TG 14:0_16:0_18:2

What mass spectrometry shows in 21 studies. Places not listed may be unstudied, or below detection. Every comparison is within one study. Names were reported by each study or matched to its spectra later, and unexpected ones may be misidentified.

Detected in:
* blood plasma (Mus musculus); 4 studies
* blood plasma (Homo sapiens); 2 studies
* brain (Mus musculus); 2 studies
* liver (Mus musculus); 2 studies
* heart (Mus musculus); 2 studies
* basal ganglia (Mus musculus); 2 studies
* cerebellum (Mus musculus); 2 studies
* cerebral cortex (Mus musculus); 2 studies
* hippocampus (Mus musculus); 2 studies
* hypothalamus (Mus musculus); 2 studies
* medulla (Mus musculus); 2 studies
* midbrain (Mus musculus); 2 studies
* olfactory bulb (Mus musculus); 2 studies
* pons (Mus musculus); 2 studies
* thalamus (Mus musculus); 2 studies
* lung (Mus musculus); 2 studies
* skeletal muscle (Danio rerio); 1 study
* whole body (Haemonchus contortus); 1 study
* white adipose tissue (Homo sapiens); 1 study
* adrenal gland (Mus musculus); 1 study
* brown adipose tissue (Mus musculus); 1 study
* kidney (Mus musculus); 1 study
* skeletal muscle (Mus musculus); 1 study
* small intestine (Mus musculus); 1 study
* testis (Mus musculus); 1 study
* white adipose tissue (Mus musculus); 1 study
* gastroesophageal junction (Mus musculus); 1 study
* retina (Mus musculus); 1 study
* blood serum (Mus musculus); 1 study
* lung (Mus musculus with Mycobacterium tuberculosis); 1 study
* perigonadal white adipose tissue (Mus musculus); 1 study

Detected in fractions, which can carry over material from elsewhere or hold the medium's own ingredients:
* heart, mitochondria (Mus musculus); 1 study
* blood plasma, lipoprotein fractions (Mus musculus); 1 study

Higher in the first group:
* blood plasma of B16F10 melanoma-bearing C57BL/6 mice; low vs high oleic acid diet, both with vehicle: 6.5-fold (n=6)

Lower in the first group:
* serum of adult mice; whole-body Gclc knockout vs wild type, both tamoxifen-treated: 8.2-fold (n=4)
* lung of adult female BALB/c mice; 12 weeks after Mycobacterium tuberculosis infection vs uninfected: 1.7-fold (n=5)